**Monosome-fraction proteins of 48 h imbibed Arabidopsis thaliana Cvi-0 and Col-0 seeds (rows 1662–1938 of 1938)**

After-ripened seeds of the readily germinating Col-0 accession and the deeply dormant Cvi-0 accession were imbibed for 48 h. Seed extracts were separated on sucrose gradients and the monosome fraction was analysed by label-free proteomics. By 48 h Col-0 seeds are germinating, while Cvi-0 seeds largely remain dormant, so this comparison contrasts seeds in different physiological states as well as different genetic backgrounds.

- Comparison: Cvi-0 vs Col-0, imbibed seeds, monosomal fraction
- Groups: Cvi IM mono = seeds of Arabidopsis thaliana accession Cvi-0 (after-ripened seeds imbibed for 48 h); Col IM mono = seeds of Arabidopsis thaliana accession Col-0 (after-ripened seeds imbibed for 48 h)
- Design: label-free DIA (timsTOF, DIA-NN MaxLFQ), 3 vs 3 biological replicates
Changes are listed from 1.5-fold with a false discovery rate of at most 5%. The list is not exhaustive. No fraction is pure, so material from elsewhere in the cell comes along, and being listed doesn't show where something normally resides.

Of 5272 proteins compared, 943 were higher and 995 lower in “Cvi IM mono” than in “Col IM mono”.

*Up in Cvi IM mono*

| gene | description | fold | replicates agreeing |
| --- | --- | --- | --- |
| DCD | Bifunctional D-cysteine desulfhydrase/1-aminocyclopropane-1-carboxylate deaminase, mitochondrial | 2.1× | 3/3 |
| MEE23 | Monolignol oxidoreductase AtBBE-like 15 | 2.1× | 3/3 |
| FCLY | Farnesylcysteine lyase | 2.1× | 3/3 |
| UGT75B1 | UDP-glycosyltransferase 75B1 | 2.1× | 3/3 |
| CBR1 | NADH--cytochrome b5 reductase 1 | 2.1× | 3/3 |
| PP2A5 | Serine/threonine-protein phosphatase PP2A-5 catalytic subunit | 2.1× | 3/3 |
| GDI1 | Guanosine nucleotide diphosphate dissociation inhibitor 1 | 2.1× | 3/3 |
| At1g56190/PGK1 | Phosphoglycerate kinase 2, chloroplastic | 2.1× | 3/3 |
| DAAR2 | Phenazine biosynthesis PhzC/PhzF protein | 2.1× | 3/3 |
| At5g34940 | Heparanase-like protein 3 | 2.1× | 3/3 |
| HPR2 | Glyoxylate/hydroxypyruvate reductase A HPR2 | 2.1× | 3/3 |
| At2g45990 | AT2G45990 protein | 2.1× | 3/3 |
| IVD | Isovaleryl-CoA dehydrogenase, mitochondrial | 2.1× | 3/3 |
| CSD3 | Superoxide dismutase [Cu-Zn] 3 | 2.1× | 3/3 |
| At5g15910 | NAD(P)-binding Rossmann-fold superfamily protein | 2.1× | 3/3 |
| TOL3 | TOM1-like protein 3 | 2× | 3/3 |
| GAPA1/GAPA2 | Glyceraldehyde-3-phosphate dehydrogenase GAPA1, chloroplastic | 2× | 3/3 |
| PAG1 | Proteasome subunit alpha type-3 | 2× | 3/3 |
| XK2 | Xylulose kinase 2 | 2× | 3/3 |
| At1g55090 | Glutamine-dependent NAD(+) synthetase | 2× | 3/3 |
| At1g48090 | Calcium-dependent lipid-binding family protein | 2× | 3/3 |
| DHAR1 | Glutathione S-transferase DHAR1, mitochondrial | 2× | 3/3 |
| MDA7.6 | Vesicle transport protein | 2× | 3/3 |
| FIP1 | GEM-like protein 1 | 2× | 3/3 |
| MDH1 | Malate dehydrogenase 1, cytoplasmic | 2× | 3/3 |
| UGT84A3 | UDP-glycosyltransferase 84A3 | 2× | 3/3 |
| AAE17 | Probable acyl-activating enzyme 17, peroxisomal | 2× | 3/3 |
| PAP6 | Plastid-lipid-associated protein 6, chloroplastic | 2× | 3/3 |
| At4g36945 | PLC-like phosphodiesterases superfamily protein | 2× | 3/3 |
| YMF19 | ATP synthase protein YMF19 | 2× | 3/3 |
| At4g32930 | Uncharacterized protein | 2× | 3/3 |
| At4g34215 | Probable carbohydrate esterase At4g34215 | 2× | 3/3 |
| PRF1 | Profilin-1 | 2× | 3/3 |
| At5g18200 | ADP-glucose phosphorylase | 2× | 3/3 |
| DLD | D-lactate dehydrogenase [cytochrome], mitochondrial | 2× | 3/3 |
| HACL | 2-hydroxyacyl-CoA lyase | 2× | 3/3 |
| SPMS | Spermine synthase | 2× | 3/3 |
| GLY3 | Persulfide dioxygenase ETHE1 homolog, mitochondrial | 2× | 3/3 |
| At5g48480 | Uncharacterized protein At5g48480 | 2× | 3/3 |
| CICDH | Cytosolic isocitrate dehydrogenase [NADP] | 2× | 3/3 |
| At5g54830 | Cytochrome b561, DM13 and DOMON domain-containing protein At5g54830 | 2× | 3/3 |
| At1g47640 | BOS complex subunit TMEM147 | 2× | 3/3 |
| TOL1 | TOM1-like protein 1 | 2× | 3/3 |
| OSCA3.1 | Hyperosmolality-gated Ca2+ permeable channel 3.1 | 2× | 3/3 |
| LTP2 | Non-specific lipid-transfer protein 2 | 2× | 3/3 |
| FKBP15-2 | Peptidyl-prolyl cis-trans isomerase FKBP15-2 | 2× | 3/3 |
| XDH1 | Xanthine dehydrogenase 1 | 2× | 3/3 |
| RABH1C | Ras-related protein RABH1c | 2× | 3/3 |
| PFK2 | ATP-dependent 6-phosphofructokinase 2 | 2× | 3/3 |
| At5g03610 | GDSL esterase/lipase At5g03610 | 2× | 3/3 |
| At5g19680 | Protein phosphatase 1 regulatory inhibitor subunit PPP1R7 homolog | 2× | 3/3 |
| PRA1B4 | PRA1 family protein B4 | 2× | 3/3 |
| TPT | Triose phosphate/phosphate translocator TPT, chloroplastic | 2× | 3/3 |
| GLU2 | Ferredoxin-dependent glutamate synthase 2, chloroplastic | 2× | 3/3 |
| At5g53850 | Probable bifunctional methylthioribulose-1-phosphate dehydratase/enolase-phosphatase E1 | 2× | 3/3 |
| BGLU40 | Beta-glucosidase 40 | 2× | 3/3 |
| LPP3 | Putative lipid phosphate phosphatase 3, chloroplastic | 1.9× | 3/3 |
| At3g11930 | AT3G11930 protein | 1.9× | 3/3 |
| At2g01410 | NHL domain-containing protein | 1.9× | 3/3 |
| ENO2 | Bifunctional enolase 2/transcriptional activator | 1.9× | 3/3 |
| RBG8 | Glycine-rich RNA-binding protein 8 | 1.9× | 3/3 |
| At3g51890 | Clathrin light chain 3 | 1.9× | 3/3 |
| VSR6 | Vacuolar-sorting receptor 6 | 1.9× | 3/3 |
| STR16 | Thiosulfate sulfurtransferase 16, chloroplastic | 1.9× | 3/3 |
| GPAT9 | Glycerol-3-phosphate acyltransferase 9 | 1.9× | 3/3 |
| OFUT30 | O-fucosyltransferase 30 | 1.9× | 3/3 |
| VAMP714 | Vesicle-associated membrane protein 714 | 1.9× | 3/3 |
| RBL15 | Rhomboid-like protein 15 | 1.9× | 3/3 |
| At3g48410 | Alpha/beta-Hydrolases superfamily protein | 1.9× | 3/3 |
| CCD1 | Carotenoid 9,10(9',10')-cleavage dioxygenase 1 | 1.9× | 3/3 |
| SYP22 | Syntaxin-22 | 1.9× | 3/3 |
| CBP20 | Nuclear cap-binding protein subunit 2 | 1.9× | 3/3 |
| At3g12800 | Peroxisomal 2,4-dienoyl-CoA reductase [(3E)-enoyl-CoA-producing] | 1.9× | 3/3 |
| At1g29880 | Glycine--tRNA ligase, mitochondrial 1 | 1.9× | 3/3 |
| CORI3 | Cystine lyase CORI3 | 1.9× | 3/3 |
| At1g16350 | Inosine-5'-monophosphate dehydrogenase 2 | 1.9× | 3/3 |
| LTA3 | Dihydrolipoyllysine-residue acetyltransferase component 1 of pyruvate dehydrogenase complex, mitochondrial | 1.9× | 3/3 |
| MOS11 | Protein MODIFIER OF SNC1 11 | 1.9× | 3/3 |
| GRF8 | 14-3-3-like protein G-BOX factor 14 kappa | 1.8× | 3/3 |
| At2g20420 | Succinate--CoA ligase [ADP-forming] subunit beta, mitochondrial | 1.8× | 3/3 |
| At4g17830 | Acetylornithine deacetylase | 1.8× | 3/3 |
| ADF3 | Actin-depolymerizing factor 3 | 1.8× | 3/3 |
| RGP1 | UDP-arabinopyranose mutase 1 | 1.8× | 3/3 |
| ASD2 | Alpha-L-arabinofuranosidase 2 | 1.8× | 3/3 |
| CCX4 | Cation/calcium exchanger 4 | 1.8× | 3/3 |
| WAV2 | Alpha/beta hydrolase domain-containing protein WAV2 | 1.8× | 3/3 |
| PH1 | Pleckstrin homology domain-containing protein 1 | 1.8× | 3/3 |
| At3g55605 | At3g55605 | 1.8× | 3/3 |
| VSR3/VSR4 | Vacuolar-sorting receptor 3 | 1.8× | 3/3 |
| GSTU5 | Glutathione S-transferase U5 | 1.8× | 3/3 |
| HSK | Homoserine kinase | 1.8× | 3/3 |
| At4g30310 | FGGY carbohydrate kinase domain-containing protein | 1.8× | 3/3 |
| At5g53140 | Probable protein phosphatase 2C 76 | 1.8× | 3/3 |
| SKU5 | Monocopper oxidase-like protein SKU5 | 1.7× | 3/3 |
| ASD1 | Alpha-L-arabinofuranosidase 1 | 1.7× | 3/3 |
| At3g02420 | AT3g02420/F16B3_5 | 1.7× | 3/3 |
| At1g77710 | Ubiquitin-fold modifier 1 | 1.7× | 3/3 |
| ARD2/ARD3 | Acireductone dioxygenase 2 | 1.7× | 3/3 |
| At5g58100 | Transmembrane protein | 1.6× | 3/3 |

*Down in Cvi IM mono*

| symbol | protein | fold | replicates agreeing |
| --- | --- | --- | --- |
| KJC1 | ADP-glucose pyrophosphorylase family protein | 2.5× | 3/3 |
| MAF19.16 | At5g61220 | 2.5× | 3/3 |
| TPLATE | Protein TPLATE | 2.5× | 3/3 |
| At3g13940 | DNA binding / DNA-directed RNA polymerase | 2.5× | 3/3 |
| FLU | Protein FLUORESCENT IN BLUE LIGHT, chloroplastic | 2.5× | 3/3 |
| CLASP | CLIP-associated protein | 2.5× | 3/3 |
| PDS5A | Sister chromatid cohesion protein PDS5 homolog A | 2.5× | 3/3 |
| CYS1 | Cysteine proteinase inhibitor 1 | 2.5× | 3/3 |
| At4g01210 | Glycosyl transferase family 1 protein | 2.5× | 3/3 |
| At3g17340 | ARM repeat superfamily protein | 2.5× | 3/3 |
| ALDH3F1 | Aldehyde dehydrogenase family 3 member F1 | 2.5× | 3/3 |
| REC2 | Protein REDUCED CHLOROPLAST COVERAGE 2 | 2.5× | 3/3 |
| At1g65220 | ARM repeat superfamily protein | 2.5× | 3/3 |
| BCHC2 | BEACH domain-containing protein C2 | 2.4× | 3/3 |
| AXR1 | NEDD8-activating enzyme E1 regulatory subunit AXR1 | 2.4× | 3/3 |
| GID8 | Protein GID8 homolog | 2.4× | 3/3 |
| MS2 | 5-methyltetrahydropteroyltriglutamate--homocysteine methyltransferase 2 | 2.4× | 3/3 |
| GNL1 | ARF guanine-nucleotide exchange factor GNL1 | 2.4× | 3/3 |
| RPT2A | 26S proteasome regulatory subunit 4 homolog A | 2.4× | 3/3 |
| RPT3 | 26S proteasome regulatory subunit 6B homolog | 2.4× | 3/3 |
| PHS1 | Alpha-glucan phosphorylase 1 | 2.4× | 3/3 |
| At3g11530 | Vacuolar protein sorting 55 (VPS55) family protein | 2.4× | 3/3 |
| At3g02320 | tRNA (guanine(26)-N(2))-dimethyltransferase 2 | 2.4× | 3/3 |
| LIG1 | DNA ligase 1 | 2.4× | 3/3 |
| At1g09390 | GDSL esterase/lipase At1g09390 | 2.4× | 3/3 |
| TRS120 | Trafficking protein particle complex II-specific subunit 120 homolog | 2.4× | 3/3 |
| RPN1A | 26S proteasome non-ATPase regulatory subunit 2 homolog A | 2.4× | 3/3 |
| NOC4 | Protein NUCLEOLAR COMPLEX ASSOCIATED 4 | 2.4× | 3/3 |
| SRG1 | Protein SRG1 | 2.4× | 3/3 |
| IMP1B | Mitochondrial ATP-independent inner membrane protease subunit 2 | 2.4× | 3/3 |
| FSD2 | Superoxide dismutase [Fe] 2, chloroplastic | 2.4× | 3/3 |
| ADT3 | Arogenate dehydratase 3, chloroplastic | 2.4× | 2/2 |
| SAM1 | S-adenosylmethionine synthase 1 | 2.4× | 3/3 |
| MCM6 | DNA replication licensing factor MCM6 | 2.4× | 2/2 |
| SCPL51 | Serine carboxypeptidase-like 51 | 2.4× | 3/3 |
| SRP14 | Signal recognition particle 14 kDa protein | 2.4× | 3/3 |
| RPS3B/RPS3A | Small ribosomal subunit protein uS3y | 2.4× | 3/3 |
| At2g41950 | At2g41950/T6D20.26 | 2.4× | 3/3 |
| VLN2 | Villin-2 | 2.4× | 3/3 |
| HEXO3 | Beta-hexosaminidase 3 | 2.4× | 3/3 |
| RPT5A | 26S proteasome regulatory subunit 6A homolog A | 2.4× | 3/3 |
| IPP1 | Isopentenyl-diphosphate Delta-isomerase I, chloroplastic | 2.4× | 3/3 |
| NUGWD1 | At5g11240 | 2.4× | 3/3 |
| CYP19-3 | Peptidyl-prolyl cis-trans isomerase CYP19-3 | 2.4× | 3/3 |
| At3g02900 | Low-density receptor-like protein | 2.4× | 3/3 |
| CATHB2 | Cathepsin B-like protease 2 | 2.4× | 3/3 |
| AGD5 | ADP-ribosylation factor GTPase-activating protein AGD5 | 2.4× | 3/3 |
| At1g04200 | Dymeclin | 2.4× | 3/3 |
| TWD40-2 | Transducin/WD40 repeat-like superfamily protein | 2.4× | 3/3 |
| IQD28 | Protein IQ-DOMAIN 28 | 2.3× | 3/3 |
| NRPC2 | DNA-directed RNA polymerase III subunit 2 | 2.3× | 3/3 |
| BCAT3 | Branched-chain-amino-acid aminotransferase 3, chloroplastic | 2.3× | 3/3 |
| MS1 | 5-methyltetrahydropteroyltriglutamate--homocysteine methyltransferase 1 | 2.3× | 3/3 |
| HOS1 | E3 ubiquitin-protein ligase HOS1 | 2.3× | 3/3 |
| UBC35/UBC36 | Ubiquitin-conjugating enzyme E2 35 | 2.3× | 3/3 |
| At1g27090 | Glycine-rich protein | 2.3× | 3/3 |
| At1g63660 | GMP synthase [glutamine-hydrolyzing] | 2.3× | 3/3 |
| CP33 | RNA-binding protein CP33, chloroplastic | 2.3× | 3/3 |
| MAA3 | Probable helicase MAGATAMA 3 | 2.3× | 3/3 |
| NAP1;3 | Nucleosome assembly protein 1;3 | 2.3× | 3/3 |
| CLPR2 | ATP-dependent Clp protease proteolytic subunit-related protein 2, chloroplastic | 2.3× | 3/3 |
| PCK2/PCK1 | Phosphoenolpyruvate carboxykinase (ATP) 2 | 2.3× | 3/3 |
| CHLP | Geranylgeranyl diphosphate reductase, chloroplastic | 2.3× | 3/3 |
| At3g62010 | Metal ion-binding protein | 2.3× | 3/3 |
| NOC3 | Nucleolar complex-associated protein 3 | 2.3× | 3/3 |
| At5g14790 | ARM repeat superfamily protein | 2.3× | 3/3 |
| SYP31 | Syntaxin-31 | 2.3× | 3/3 |
| MTHFR2 | Methylenetetrahydrofolate reductase (NADH) 2 | 2.3× | 3/3 |
| TMK4 | Receptor-like kinase TMK4 | 2.3× | 3/3 |
| PK3 | non-specific serine/threonine protein kinase | 2.3× | 3/3 |
| FNRL | F9L1.8 protein | 2.3× | 3/3 |
| CLMP1 | Protein CLMP1 | 2.2× | 3/3 |
| At2g44640 | Expressed protein | 2.2× | 3/3 |
| MTACP2 | Acyl carrier protein 2, mitochondrial | 2.2× | 3/3 |
| PEX5 | Peroxisome biogenesis protein 5 | 2.2× | 3/3 |
| At3g15610 | Serine-threonine kinase receptor-associated protein | 2.2× | 3/3 |
| PAH2 | Phosphatidate phosphatase PAH2 | 2.2× | 3/3 |
| VHA-H | V-type proton ATPase subunit H | 2.2× | 3/3 |
| MIND1 | Septum site-determining protein minD homolog, chloroplastic | 2.2× | 3/3 |
| OFUT5 | O-fucosyltransferase 5 | 2.2× | 3/3 |
| GSA1/GSA2 | Glutamate-1-semialdehyde 2,1-aminomutase 1, chloroplastic | 2.2× | 3/3 |
| SPK1 | Guanine nucleotide exchange factor SPIKE 1 | 2.2× | 3/3 |
| ABCF1 | ABC transporter F family member 1 | 2.2× | 3/3 |
| IQD29 | Protein IQ-DOMAIN 29 | 2.2× | 3/3 |
| UREG | Urease accessory protein G | 2.2× | 3/3 |
| At3g05100 | S-adenosyl-L-methionine-dependent methyltransferases superfamily protein | 2.2× | 3/3 |
| At4g28200 | At4g28200 | 2.2× | 2/2 |
| TWD40-1 | Transducin/WD40 repeat-like superfamily protein | 2.2× | 3/3 |
| At5g15270 | RNA-binding KH domain-containing protein | 2.2× | 3/3 |
| At1g69510 | cAMP-regulated phosphoprotein 19-related protein | 2.2× | 3/3 |
| EMB1467 | NADH dehydrogenase [ubiquinone] iron-sulfur protein 1, mitochondrial | 2.2× | 3/3 |
| At1g30470 | SIT4 phosphatase-associated family protein | 2.2× | 3/3 |
| At2g46560 | Transducin family protein / WD-40 repeat family protein | 2.2× | 3/3 |
| CLPT2 | ATP-dependent Clp protease ATP-binding subunit CLPT2, chloroplastic | 2.2× | 3/3 |
| LACS6 | Long chain acyl-CoA synthetase 6, peroxisomal | 2.2× | 3/3 |
| APS1 | Glucose-1-phosphate adenylyltransferase small subunit, chloroplastic | 2.2× | 3/3 |
| NRS/ER | Bifunctional dTDP-4-dehydrorhamnose 3,5-epimerase/dTDP-4-dehydrorhamnose reductase | 2.2× | 3/3 |
| At4g08350 | Putative transcription elongation factor SPT5 homolog 1 | 2.2× | 3/3 |
| PMDH2 | Malate dehydrogenase 2, peroxisomal | 2.1× | 3/3 |
| MORF9 | Multiple organellar RNA editing factor 9, chloroplastic | 2.1× | 3/3 |
| ALDH3I1 | Aldehyde dehydrogenase family 3 member I1, chloroplastic | 2.1× | 3/3 |
| VPS39 | Vacuolar sorting protein 39 | 2.1× | 3/3 |
| RACK1A | Small ribosomal subunit protein RACK1z | 2.1× | 3/3 |
| At1g14210 | Ribonuclease T2 family protein | 2.1× | 3/3 |
| UUAT1 | UDP-URONIC ACID TRANSPORTER 1 | 2.1× | 3/3 |
| CLPP6 | ATP-dependent Clp protease proteolytic subunit 6, chloroplastic | 2.1× | 3/3 |
| GAUT10 | Probable galacturonosyltransferase 10 | 2.1× | 3/3 |
| HEME1 | Uroporphyrinogen decarboxylase 1, chloroplastic | 2.1× | 3/3 |
| LSMT-L | [Fructose-bisphosphate aldolase]-lysine N-methyltransferase, chloroplastic | 2.1× | 3/3 |
| CYS4 | Cysteine proteinase inhibitor 4 | 2.1× | 3/3 |
| TFCD | Tubulin-folding cofactor D | 2.1× | 3/3 |
| CLPR3 | ATP-dependent Clp protease proteolytic subunit-related protein 3, chloroplastic | 2.1× | 3/3 |
| KTI12 | Protein KTI12 homolog | 2.1× | 3/3 |
| At3g23300 | Probable methyltransferase PMT1 | 2.1× | 3/3 |
| NTF2A | Nuclear transport factor 2A | 2.1× | 3/3 |
| ACLA-1 | ATP-citrate synthase alpha chain protein 1 | 2.1× | 3/3 |
| RPS7A | Small ribosomal subunit protein eS7z | 2.1× | 3/3 |
| At2g39750 | Probable methyltransferase PMT11 | 2.1× | 3/3 |
| MNC6.16 | At5g53620 | 2.1× | 3/3 |
| MEE21 | PIN domain-like family protein | 2.1× | 3/3 |
| ALDH3H1 | Aldehyde dehydrogenase family 3 member H1 | 2.1× | 3/3 |
| DRP3B | Dynamin-related protein 3B | 2.1× | 3/3 |
| RABA4A | Ras-related protein RABA4a | 2.1× | 3/3 |
| CLSC5 | Probable methyltransferase At1g29790 | 2.1× | 3/3 |
| ACX2 | Acyl-coenzyme A oxidase 2, peroxisomal | 2.1× | 3/3 |
| At2g18990 | Thioredoxin domain-containing protein 9 homolog | 2.1× | 3/3 |
| GLPK | Glycerol kinase | 2.1× | 3/3 |
| LYSA1/LYSA2 | Diaminopimelate decarboxylase 1, chloroplastic | 2.1× | 3/3 |
| AXS2/AXS1 | UDP-D-apiose/UDP-D-xylose synthase 2 | 2.1× | 3/3 |
| ABCI6 | ABC transporter I family member 6, chloroplastic | 2.1× | 3/3 |
| NAA15 | N-terminal acetyltransferase A complex auxiliary subunit NAA15 | 2× | 3/3 |
| At1g09290 | Uncharacterized protein At1g09290 | 2× | 3/3 |
| RABA2A | Ras-related protein RABA2a | 2× | 3/3 |
| At1g51540 | At1g51540 | 2× | 3/3 |
| IQD32 | Protein IQ-DOMAIN 32 | 2× | 3/3 |
| CDSP32 | Thioredoxin-like protein CDSP32, chloroplastic | 2× | 3/3 |
| At3g08943 | ARM repeat superfamily protein | 2× | 3/3 |
| XEG113 | Arabinosyltransferase XEG113 | 2× | 3/3 |
| At2g36885 | Expressed protein | 2× | 3/3 |
| SAP2 | Eukaryotic aspartyl protease family protein | 2× | 3/3 |
| PATROL1 | Protein unc-13 homolog | 2× | 3/3 |
| At3g19240 | Dem protein | 2× | 3/3 |
| ENGD-2 | Obg-like ATPase 1 | 2× | 3/3 |
| At1g65900 | At1g65900/F12P19_7 | 2× | 3/3 |
| At1g23190 | Probable phosphoglucomutase, cytoplasmic 1 | 2× | 3/3 |
| At2g45300 | 3-phosphoshikimate 1-carboxyvinyltransferase, chloroplastic | 2× | 3/3 |
| ABCI7 | Protein ABCI7, chloroplastic | 2× | 3/3 |
| AAO4 | Aldehyde oxidase 4 | 2× | 3/3 |
| KU80 | ATP-dependent DNA helicase 2 subunit KU80 | 2× | 3/3 |
| P4H4 | Probable prolyl 4-hydroxylase 4 | 2× | 3/3 |
| EXO | Protein EXORDIUM | 2× | 3/3 |
| SAFE1 | Rubisco methyltransferase family protein | 2× | 3/3 |
| XXT2/XXT1 | Xyloglucan 6-xylosyltransferase 2 | 1.9× | 3/3 |
| LYSA2 | Diaminopimelate decarboxylase 2, chloroplastic | 1.9× | 3/3 |
| SBE2.1 | 1,4-alpha-glucan-branching enzyme 2-1, chloroplastic/amyloplastic | 1.9× | 3/3 |
| STY8 | Serine/threonine-protein kinase STY8 | 1.9× | 3/3 |
| TIC110 | Protein TIC110, chloroplastic | 1.9× | 3/3 |
| T32B20.g | Tetratricopeptide repeat (TPR)-like superfamily protein | 1.9× | 3/3 |
| At2g43770 | At2g43770 | 1.9× | 3/3 |
| At2g17340 | Damage-control phosphatase At2g17340 | 1.9× | 3/3 |
| RIN1 | RuvB-like protein 1 | 1.9× | 3/3 |
| RBOHD | Respiratory burst oxidase homolog protein D | 1.9× | 3/3 |
| MAH20.13 | Pyruvate kinase | 1.9× | 3/3 |
| AKHSDH1 | Bifunctional aspartokinase/homoserine dehydrogenase 1, chloroplastic | 1.9× | 3/3 |
| RABH1B | Ras-related protein RABH1b | 1.9× | 3/3 |
| IPMS1 | 2-isopropylmalate synthase 1, chloroplastic | 1.8× | 3/3 |
| At2g20360 | NADH dehydrogenase [ubiquinone] 1 alpha subcomplex subunit 9, mitochondrial | 1.8× | 3/3 |
| At3g46100 | Histidine--tRNA ligase, chloroplastic/mitochondrial | 1.8× | 3/3 |
| SBT1.6 | Subtilisin-like protease SBT1.6 | 1.8× | 3/3 |
| NOT9A | Cell differentiation, Rcd1-like protein | 1.8× | 3/3 |
| At4g13720 | Inosine triphosphate pyrophosphatase | 1.8× | 3/3 |
| At5g36230 | ARM repeat superfamily protein | 1.7× | 3/3 |
| SSB2 | Nucleic acid-binding, OB-fold-like protein | 1.7× | 3/3 |
| At1g55890 | Small ribosomal subunit protein mS78 (rPPR3a) | 1.7× | 3/3 |
| RD21B | Probable cysteine protease RD21B | 1.6× | 3/3 |
| U2A' | U2 small nuclear ribonucleoprotein A' | 1.6× | 3/3 |
| PIP1-2 | Aquaporin PIP1-2 | 1.6× | 3/3 |
| LLR1 | Di-glucose binding protein with Leucine-rich repeat domain-containing protein | 1.6× | 3/3 |